# LOC100499794 (16 kDa subunit of oxygen evolving system of photosystem II) in Glycine max

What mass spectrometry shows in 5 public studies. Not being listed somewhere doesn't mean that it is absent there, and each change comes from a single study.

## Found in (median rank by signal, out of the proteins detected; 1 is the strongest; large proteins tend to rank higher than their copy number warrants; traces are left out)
* leaf (Glycine max with Tetranychus urticae)  no. 16 of 840 (1 study)
* leaf  no. 38 of 1800 (4 studies, 6 to 240)
* root  no. 3000 of 5500 (1 study)